## BAT1 Branched-chain-amino-acid aminotransferase, mitochondrial in Saccharomyces cerevisiae

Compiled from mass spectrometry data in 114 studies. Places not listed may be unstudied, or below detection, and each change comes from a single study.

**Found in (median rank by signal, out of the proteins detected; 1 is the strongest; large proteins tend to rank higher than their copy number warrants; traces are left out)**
• cultured cells | #240 of 2800 (93 studies, middle half 170 to 340)
• colonies | #680 of 2500 (1 study)
• yeast bread (Triticum aestivum with Saccharomyces cerevisiae) | #540 of 1400 (1 study)
• meiotic cells | #860 of 2600 (1 study)

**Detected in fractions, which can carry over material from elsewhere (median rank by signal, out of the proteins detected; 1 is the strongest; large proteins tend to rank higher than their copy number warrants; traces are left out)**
• cultured cells, 3,000 g pellet | #31 of 3900 (1 study)
• cultured cells, mitochondria | #40 of 2600 (7 studies, 9 to 67)
• cultured cells, 1,000 g pellet | #55 of 3900 (1 study)
• cultured cells, nucleus | #140 of 3400 (2 studies, 110 to 170)
• cultured cells, 6,000 g pellet | #160 of 4000 (1 study)
• cultured cells, soluble fraction | #150 of 2200 (4 studies, 100 to 200)
• cultured cells, vacuoles | #320 of 2000 (2 studies, 85 to 550)
• cultured cells, insoluble fraction | #410 of 3000 (2 studies, 330 to 500)
• cultured cells, polysome fraction F2 (disomes) | #260 of 920 (1 study)
• cultured cells, monosome fraction F1 | #290 of 1000 (1 study)
• cultured cells, vacuolar membrane | #520 of 2600 (1 study)
• cultured cells, chromatin | #960 of 4300 (2 studies, 730 to 1200)

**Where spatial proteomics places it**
• mitochondrion | yeast cells

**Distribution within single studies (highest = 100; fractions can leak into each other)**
• fractions of cultured cells: whole 100, crude membranes 24, carbonate-washed membranes 16, ER membranes, Rtn1 immunoisolation 13
• fractions of cultured cells: 50 kDa filter retentate 100, 100 kDa filter retentate 38, 30 kDa filter retentate 5
• fractions of cultured cells: 3,000 g pellet 100, 1,000 g pellet 99, 6,000 g pellet 29, cytosol 1, down to 24,000 g pellet 1

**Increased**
• 46 °C for 30 min vs 25 °C — soluble fraction of Saccharomyces cerevisiae cultures — 1.7x (n=3)
• nitrogen limitation (C/N 30) vs carbon limitation — Saccharomyces cerevisiae chemostat cultures at dilution rate 0.2 per hour — 1.6x (n=2)
• nitrogen limitation (C/N 50) vs carbon limitation — Saccharomyces cerevisiae chemostat cultures at dilution rate 0.2 per hour — 1.8x (n=2)
• nitrogen limitation (C/N 115) vs carbon limitation — Saccharomyces cerevisiae chemostat cultures at dilution rate 0.2 per hour — 1.8x (n=2)
• Zeocin vs untreated, in wild-type cells — chromatin fraction of alpha-factor G1-arrested Saccharomyces cerevisiae cells — 1.4x (n=3)
• Hsf1 depletion with Msn2/Msn4 deletion vs wild type, at 37 °C for 60 min — Saccharomyces cerevisiae cells — 1.5x (n=3)
• 42 °C for 30 min vs 25 °C, Hsf1-depleted Msn2/4-deleted cells — Saccharomyces cerevisiae anchor-away strain cells — 1.5x (n=3)
• Hsf1 depletion with Msn2/Msn4 deletion vs control strain, at 42 °C for 30 min — Saccharomyces cerevisiae anchor-away strain cells — 1.8x (n=3)
• 5 h vs 0 h in sporulation medium — diploid SK1 budding yeast cells — 1.7x (n=3)

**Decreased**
• 0.45 mM H2O2 (15 min) vs untreated, monosome fraction — sucrose gradient fractions of formaldehyde-crosslinked cytoplasmic extracts from Saccharomyces cerevisiae BY4741 cells — 3.4x (n=4)
• 10 mM 3-AT (15 min) vs untreated, monosome fraction — sucrose gradient fractions of formaldehyde-crosslinked cytoplasmic extracts from Saccharomyces cerevisiae BY4741 cells — 2.4x (n=4)
• ethanol vs glucose as carbon source, wild type — Saccharomyces cerevisiae cells — 1.5x (n=4)
• oleate vs glucose as carbon source — whole cells of Saccharomyces cerevisiae strain BY4741 — 2.3x (n=4)
• 37 °C vs 23 °C in wild type — mitochondria isolated from Saccharomyces cerevisiae YPH499 cells — 2.6x (n=4)

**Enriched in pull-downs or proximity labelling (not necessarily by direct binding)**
• eGFP-Atg8 pull-down (Ede1 AIM mutant) vs untagged control — anti-GFP pull-downs from rapamycin-treated Saccharomyces cerevisiae cells — quantified only in Atg8 with Ede1 AIM mutant (n=4)

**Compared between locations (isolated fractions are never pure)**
• pellet vs supernatant fraction, unstressed — high-speed sedimentation fractions of cross-linked lysate of Saccharomyces cerevisiae cells expressing Myc-tagged Tpk3 — 13x lower (n=3)
• Elo3-isolated ER membranes vs whole cell lysate — Saccharomyces cerevisiae cells expressing Elo3 bait grown in SCD complete medium — 3.8x lower (n=3)
• Rtn1-isolated ER membranes vs whole cell lysate — Saccharomyces cerevisiae cells expressing Rtn1 bait grown in SCD complete medium — 2.8x lower (n=3)